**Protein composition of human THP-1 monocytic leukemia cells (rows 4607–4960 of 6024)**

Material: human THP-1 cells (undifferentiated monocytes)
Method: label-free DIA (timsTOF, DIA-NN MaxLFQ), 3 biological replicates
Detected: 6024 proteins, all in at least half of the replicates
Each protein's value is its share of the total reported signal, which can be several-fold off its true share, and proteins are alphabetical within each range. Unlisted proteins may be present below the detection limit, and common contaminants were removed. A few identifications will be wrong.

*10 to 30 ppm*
ABHD11 sn-1-specific diacylglycerol lipase ABHD11
ACOT4 Peroxisomal succinyl-coenzyme A thioesterase
ACP3 Prostatic acid phosphatase
ACTR8 Actin-related protein 8
ADGRL2 Adhesion G protein-coupled receptor L2
AFTPH Aftiphilin
ALG3 Dol-P-Man:Man(5)GlcNAc(2)-PP-Dol alpha-1,3-mannosyltransferase
ALG9 Alpha-1,2-mannosyltransferase ALG9
ALKBH5 RNA demethylase ALKBH5
AMPD3 AMP deaminase 3
ANKRD13A Ankyrin repeat domain-containing protein 13A
ANKRD28 Serine/threonine-protein phosphatase 6 regulatory ankyrin repeat subunit A
ANKRD46 Ankyrin repeat domain-containing protein 46
ANTXR2 Anthrax toxin receptor 2
APH1A Gamma-secretase subunit APH-1A
ARHGAP25 Rho GTPase-activating protein 25
ARHGEF40 Rho guanine nucleotide exchange factor 40
ARIH2 E3 ubiquitin-protein ligase ARIH2
ASXL2 Putative Polycomb group protein ASXL2
ATG2B Autophagy-related protein 2 homolog B
ATPAF1 ATP synthase mitochondrial F1 complex assembly factor 1
ATPAF2 ATP synthase mitochondrial F1 complex assembly factor 2
B3GLCT Beta-1,3-glucosyltransferase
BAG5 BAG family molecular chaperone regulator 5
BCAS3 BCAS3 microtubule associated cell migration factor
BCL2L11 Bcl-2-like protein 11
BIN1 Myc box-dependent-interacting protein 1
BLTP3B Bridge-like lipid transfer protein family member 3B
BRAP BRCA1-associated protein
BRD7 Bromodomain-containing protein 7
BRMS1 Breast cancer metastasis-suppressor 1
C16orf54 Transmembrane protein C16orf54
C19orf25 UPF0449 protein C19orf25
C1GALT1 Glycoprotein-N-acetylgalactosamine 3-beta-galactosyltransferase 1
C1orf50 Uncharacterized protein C1orf50
CAB39L Calcium-binding protein 39-like
CASP2 Caspase-2
CCNA2 Cyclin-A2
CCND3 G1/S-specific cyclin-D3
CD209 CD209 antigen
CD59 CD59 glycoprotein
CDC26 Anaphase-promoting complex subunit CDC26
CDCA8 Borealin
CENPF Centromere protein F
CFD Complement factor D
CHAF1A Chromatin assembly factor 1 subunit A
CHEK1 Serine/threonine-protein kinase Chk1
CHML Rab proteins geranylgeranyltransferase component A 2
CHPF2 Chondroitin sulfate glucuronyltransferase
CHST11 Carbohydrate sulfotransferase 11
CHSY1 Chondroitin sulfate synthase 1
CHUK Inhibitor of nuclear factor kappa-B kinase subunit alpha
CKAP2 Cytoskeleton-associated protein 2
CMC1 COX assembly mitochondrial protein homolog
CNK3/IPCEF1/IPCEF1 CNK3/IPCEF1 fusion protein
CNNM3 Metal transporter CNNM3
CNOT8 CCR4-NOT transcription complex subunit 8
COL1A1 Collagen alpha-1(I) chain
COQ6 Ubiquinone biosynthesis monooxygenase COQ6, mitochondrial
COQ8B Atypical kinase COQ8B, mitochondrial
CORO2A Coronin-2A
COX20 Cytochrome c oxidase assembly protein COX20, mitochondrial
CRLF3 Cytokine receptor-like factor 3
CRYBG1 Beta/gamma crystallin domain-containing protein 1
CRYL1 Lambda-crystallin homolog
CTSL Procathepsin L
CWF19L2 CWF19-like protein 2
CYLD Ubiquitin carboxyl-terminal hydrolase CYLD
DAXX Death domain-associated protein 6
DCAF1 DDB1- and CUL4-associated factor 1
DDX59 Probable ATP-dependent RNA helicase DDX59
DENND1A DENN domain-containing protein 1A
DHX57 Putative ATP-dependent RNA helicase DHX57
DICER1 Endoribonuclease Dicer
DIRAS1 GTP-binding protein Di-Ras1
DIS3L2 DIS3-like exonuclease 2
DNAJA4 DnaJ homolog subfamily A member 4
DNM1 Dynamin-1
DPY19L4 Probable C-mannosyltransferase DPY19L4
DRAM2 DNA damage-regulated autophagy modulator protein 2
DTNA Dystrobrevin alpha
DTX3L E3 ubiquitin-protein ligase DTX3L
DYNLT1 Dynein light chain Tctex-type 1
DYNLT3 Dynein light chain Tctex-type 3
DYSF Dysferlin
EAPP E2F-associated phosphoprotein
ECD Protein ecdysoneless homolog
EEF1AKMT4 EEF1A lysine methyltransferase 4
EIF2AK4 eIF-2-alpha kinase GCN2
ELOA Elongin-A
ENG Endoglin
EPB41L3 Band 4.1-like protein 3
ERC1 ELKS/Rab6-interacting/CAST family member 1
ERGIC1 Endoplasmic reticulum-Golgi intermediate compartment protein 1
ETNK1 Ethanolamine kinase 1
FAM162A Protein FAM162A
FBP1 Fructose-1,6-bisphosphatase 1
FIS1 Mitochondrial fission 1 protein
FNDC3B Fibronectin type III domain-containing protein 3B
FOXO3 Forkhead box protein O3
FRY Protein furry homolog
FYN Tyrosine-protein kinase Fyn
GABPB1 GA-binding protein subunit beta-1
GABPB2 GA-binding protein subunit beta-2
GATD1 Glutamine amidotransferase-like class 1 domain-containing protein 1
GCC2 GRIP and coiled-coil domain-containing protein 2
GEMIN6 Gem-associated protein 6
GIT1 ARF GTPase-activating protein GIT1
GLCCI1 Glucocorticoid-induced transcript 1 protein
GLTP Glycolipid transfer protein
GPAT4 Glycerol-3-phosphate acyltransferase 4
GPN3 GPN-loop GTPase 3
GPR89A/GPR89B Golgi pH regulator A
GPS2 G protein pathway suppressor 2
GTPBP2 GTP-binding protein 2
GXYLT1 Glucoside xylosyltransferase 1
HAUS1 HAUS augmin-like complex subunit 1
HAUS2 HAUS augmin-like complex subunit 2
HAUS3 HAUS augmin-like complex subunit 3
HEATR5B HEAT repeat-containing protein 5B
HELLS Lymphoid-specific helicase
HERC2 E3 ubiquitin-protein ligase HERC2
HIRA Protein HIRA
HMCES Abasic site processing protein HMCES
IL16 Pro-interleukin-16
IL4I1 L-amino-acid oxidase
ILRUN Protein ILRUN
IMPACT Protein IMPACT
ISG20L2 Interferon-stimulated 20 kDa exonuclease-like 2
ITFG2 KICSTOR complex protein ITFG2
ITPR2 Inositol 1,4,5-trisphosphate-gated calcium channel ITPR2
KANK2 KN motif and ankyrin repeat domain-containing protein 2
KDM5A Lysine-specific demethylase 5A
KIAA0319L Dyslexia-associated protein KIAA0319-like protein
KIAA2013 Uncharacterized protein KIAA2013
L3MBTL2 Lethal(3)malignant brain tumor-like protein 2
LCMT2 tRNA wybutosine-synthesizing protein 4
LDLR Low-density lipoprotein receptor
LENG8 Leukocyte receptor cluster member 8
LIG4 DNA ligase 4
LRSAM1 E3 ubiquitin-protein ligase LRSAM1
LTN1 E3 ubiquitin-protein ligase listerin
LYRM2 LYR motif-containing protein 2
MAN2A2 Alpha-mannosidase 2x
MAP2K4 Dual specificity mitogen-activated protein kinase kinase 4
MAP2K7 Dual specificity mitogen-activated protein kinase kinase 7
MAP7D1 MAP7 domain-containing protein 1
MAP7D3 MAP7 domain-containing protein 3
MARS2 Methionine--tRNA ligase, mitochondrial
MAU2 MAU2 chromatid cohesion factor homolog
MBLAC2 Acyl-coenzyme A thioesterase MBLAC2
MCRIP1 Mapk-regulated corepressor-interacting protein 1
METTL2B tRNA N(3)-cytidine methyltransferase METTL2B
MIDEAS Mitotic deacetylase-associated SANT domain protein
MIF4GD MIF4G domain-containing protein
MIS12 Protein MIS12 homolog
MITD1 MIT domain-containing protein 1
MKLN1 Muskelin
MKNK1 MAP kinase-interacting serine/threonine-protein kinase 1
MLF2 Myeloid leukemia factor 2
MMGT1 ER membrane protein complex subunit 5
MON1B Vacuolar fusion protein MON1 homolog B
MPHOSPH6 M-phase phosphoprotein 6
MRM2 rRNA methyltransferase 2, mitochondrial
MRPL32 Large ribosomal subunit protein bL32m
MRPL33 Large ribosomal subunit protein bL33m
MRPS14 Small ribosomal subunit protein uS14m
MRPS21 Small ribosomal subunit protein bS21m
MSI2 RNA-binding protein Musashi homolog 2
MSL2 E3 ubiquitin-protein ligase MSL2
MT-ND2 NADH-ubiquinone oxidoreductase chain 2
MTIF2 Translation initiation factor IF-2, mitochondrial
MTIF3 Translation initiation factor IF-3, mitochondrial
MTMR14 Phosphatidylinositol-3,5-bisphosphate 3-phosphatase MTMR14
MTRR Methionine synthase reductase
MVB12A Multivesicular body subunit 12A
MYO1C Unconventional myosin-Ic
NAGPA N-acetylglucosamine-1-phosphodiester alpha-N-acetylglucosaminidase
NCF2 Neutrophil cytosol factor 2
NCOA2 Nuclear receptor coactivator 2
NCOA3 Nuclear receptor coactivator 3
NDRG2 Protein NDRG2
NEDD1 Protein NEDD1
NEDD4 E3 ubiquitin-protein ligase NEDD4
NEK6 Serine/threonine-protein kinase Nek6
NF1 Neurofibromin
NFKB2 Nuclear factor NF-kappa-B p100 subunit
NFKBIE NF-kappa-B inhibitor epsilon
NLRP3 NACHT, LRR and PYD domains-containing protein 3
NMNAT1 Nicotinamide/nicotinic acid mononucleotide adenylyltransferase 1
NOC3L Nucleolar complex protein 3 homolog
NOL8 Nucleolar protein 8
NOTCH1 Neurogenic locus notch homolog protein 1
NQO2 Ribosyldihydronicotinamide dehydrogenase [quinone]
NR2C2 Nuclear receptor subfamily 2 group C member 2
NSMCE1 Non-structural maintenance of chromosomes element 1 homolog
NSMCE2 E3 SUMO-protein ligase NSE2
NT5C3A Cytosolic 5'-nucleotidase 3A
NTAN1 Protein N-terminal asparagine amidohydrolase
NUBP2 Cytosolic Fe-S cluster assembly factor NUBP2
NUP42 Nucleoporin NUP42
NXN Nucleoredoxin
OCIAD2 OCIA domain-containing protein 2
OPA3 Optic atrophy 3 protein
ORC6 Origin recognition complex subunit 6
OSBPL2 Oxysterol-binding protein-related protein 2
OSBPL9 Oxysterol-binding protein-related protein 9
OTUD7B OTU domain-containing protein 7B
PACC1 Proton-activated chloride channel
PALM2AKAP2 PALM2-AKAP2 fusion protein
PANK4 4'-phosphopantetheine phosphatase
PAPSS2 Bifunctional 3'-phosphoadenosine 5'-phosphosulfate synthase 2
PARP4 Protein mono-ADP-ribosyltransferase PARP4
PBX2 Pre-B-cell leukemia transcription factor 2
PC Pyruvate carboxylase, mitochondrial
PCNT Pericentrin
PDSS2 All trans-polyprenyl-diphosphate synthase PDSS2
PEDS1 Plasmanylethanolamine desaturase 1
PHF14 PHD finger protein 14
PHF8 Histone lysine demethylase PHF8
PIAS1 E3 SUMO-protein ligase PIAS1
PIK3C2A Phosphatidylinositol 4-phosphate 3-kinase C2 domain-containing subunit alpha
PIK3CG Phosphatidylinositol 4,5-bisphosphate 3-kinase catalytic subunit gamma isoform
PIK3R2 Phosphatidylinositol 3-kinase regulatory subunit beta
PIKFYVE 1-phosphatidylinositol 3-phosphate 5-kinase
PITPNA Phosphatidylinositol transfer protein alpha isoform
PLCG1 1-phosphatidylinositol 4,5-bisphosphate phosphodiesterase gamma-1
PLK1 Serine/threonine-protein kinase PLK1
PLXNC1 Plexin-C1
POMP Proteasome maturation protein
PPFIBP2 Liprin-beta-2
PPHLN1 Periphilin-1
PPIL2 RING-type E3 ubiquitin-protein ligase PPIL2
PPP2R1B Serine/threonine-protein phosphatase 2A 65 kDa regulatory subunit A beta isoform
PPP2R3C Serine/threonine-protein phosphatase 2A regulatory subunit B'' subunit gamma
PPP6R2 Serine/threonine-protein phosphatase 6 regulatory subunit 2
PRKCI Protein kinase C iota type
PRNP Major prion protein
PTGR2 Prostaglandin reductase 2
PTPRF Receptor-type tyrosine-protein phosphatase F
PUM2 Pumilio homolog 2
PYROXD1 Pyridine nucleotide-disulfide oxidoreductase domain-containing protein 1
QRSL1 Glutamyl-tRNA(Gln) amidotransferase subunit A, mitochondrial
QSOX1 Sulfhydryl oxidase 1
RABEP1 Rab GTPase-binding effector protein 1
RALGAPA2 Ral GTPase-activating protein subunit alpha-2
RAP2B Ras-related protein Rap-2b
RASA2 Ras GTPase-activating protein 2
RASSF5 Ras association domain-containing protein 5
RBM4B RNA-binding protein 4B
RCC1L RCC1-like G exchanging factor-like protein
REEP4 Receptor expression-enhancing protein 4
RFLNB Refilin-B
RINT1 RAD50-interacting protein 1
RIOK1 Serine/threonine-protein kinase RIO1
RMC1 Regulator of MON1-CCZ1 complex
RNF31 E3 ubiquitin-protein ligase RNF31
RPS19BP1 Active regulator of SIRT1
RSRC1 Serine/Arginine-related protein 53
RTN4IP1 NAD(P)H oxidoreductase RTN4IP1, mitochondrial
RUNX3 Runt-related transcription factor 3
SAP30 Histone deacetylase complex subunit SAP30
SELENOO Protein adenylyltransferase SelO, mitochondrial
SEMG1 Semenogelin-1
SERPINF1 Pigment epithelium-derived factor
SETD2 Histone-lysine N-methyltransferase SETD2
SETMAR Histone-lysine N-methyltransferase SETMAR
SETX Probable helicase senataxin
SH3GLB2 Endophilin-B2
SIRT6 NAD-dependent protein deacylase sirtuin-6
SKP2 S-phase kinase-associated protein 2
SLC12A9 Solute carrier family 12 member 9
SMC5 Structural maintenance of chromosomes protein 5
SMG1 Serine/threonine-protein kinase SMG1
SMG9 Nonsense-mediated mRNA decay factor SMG9
SNX4 Sorting nexin-4
SOCS2 Suppressor of cytokine signaling 2
SORBS3 Vinexin
SPATS2L SPATS2-like protein
SPC25 Kinetochore protein Spc25
SPG11 Spatacsin
SPG7 Mitochondrial inner membrane m-AAA protease component paraplegin
SPINT1 Kunitz-type protease inhibitor 1
SPPL2B Signal peptide peptidase-like 2B
SSBP2 Single-stranded DNA-binding protein 2
ST3GAL4 CMP-N-acetylneuraminate-beta-galactosamide-alpha-2,3-sialyltransferase 4
STIM2 Stromal interaction molecule 2
STXBP1 Syntaxin-binding protein 1
SVIP Small VCP/p97-interacting protein
TAF10 Transcription initiation factor TFIID subunit 10
TAF4 Transcription initiation factor TFIID subunit 4
TAF6L TAF6-like RNA polymerase II p300/CBP-associated factor-associated factor 65 kDa subunit 6L
TASOR Protein TASOR
TASOR2 Protein TASOR 2
TBC1D1 TBC1 domain family member 1
TDRD3 Tudor domain-containing protein 3
TEX2 Testis-expressed protein 2
TFB1M Dimethyladenosine transferase 1, mitochondrial
THEM4 Acyl-coenzyme A thioesterase THEM4
TKFC Triokinase/FMN cyclase
TMEM223 Transmembrane protein 223
TMEM63B Mechanosensitive cation channel TMEM63B
TMPPE Transmembrane protein with metallophosphoesterase domain
TNFAIP3 Tumor necrosis factor alpha-induced protein 3
TOP3A DNA topoisomerase 3-alpha
TOPBP1 DNA topoisomerase 2-binding protein 1
TOR1B Torsin-1B
TOR4A Torsin-4A
TRAM1 Translocating chain-associated membrane protein 1
TRAPPC13 Trafficking protein particle complex subunit 13
TRMT61A tRNA (adenine(58)-N(1))-methyltransferase catalytic subunit TRMT61A
TRNAU1AP tRNA selenocysteine 1-associated protein 1
TRUB1 Pseudouridylate synthase TRUB1
TSEN54 tRNA-splicing endonuclease subunit Sen54
TSPAN14 Tetraspanin-14
TTC17 Tetratricopeptide repeat protein 17
TTC5 Tetratricopeptide repeat protein 5
TTI1 TELO2-interacting protein 1 homolog
TUT7 Terminal uridylyltransferase 7
TYROBP TYRO protein tyrosine kinase-binding protein
UBAC1 Ubiquitin-associated domain-containing protein 1
UBE2S Ubiquitin-conjugating enzyme E2 S
UBE3C Ubiquitin-protein ligase E3C
UBP1 Upstream-binding protein 1
UFSP2 Ufm1-specific protease 2
UGGT2 UDP-glucose:glycoprotein glucosyltransferase 2
UIMC1 BRCA1-A complex subunit RAP80
UQCC4 Ubiquinol-cytochrome c reductase complex assembly factor 4
URGCP Up-regulator of cell proliferation
USE1 Vesicle transport protein USE1
USF2 Upstream stimulatory factor 2
UTP11 Probable U3 small nucleolar RNA-associated protein 11
VHL von Hippel-Lindau disease tumor suppressor
VPS50 Syndetin
WASHC3 WASH complex subunit 3
WDR13 WD repeat-containing protein 13
WDR45B WD repeat domain phosphoinositide-interacting protein 3
WDR73 Integrator complex assembly factor WDR73
XIAP E3 ubiquitin-protein ligase XIAP
XYLB Xylulose kinase
YRDC Threonylcarbamoyl-AMP synthase
YTHDC2 3'-5' RNA helicase YTHDC2
ZFAND1 AN1-type zinc finger protein 1
ZFP91 E3 ubiquitin-protein ligase ZFP91
ZIC2 Zinc finger protein ZIC 2
ZNF143 Zinc finger protein 143
ZNF217 Zinc finger protein 217
ZNF292 Zinc finger protein 292
ZNF384 Zinc finger protein 384
ZNF592 Zinc finger protein 592
ZNF609 Zinc finger protein 609
ZNF768 Zinc finger protein 768
ZNF787 Zinc finger protein 787
ZWILCH Protein zwilch homolog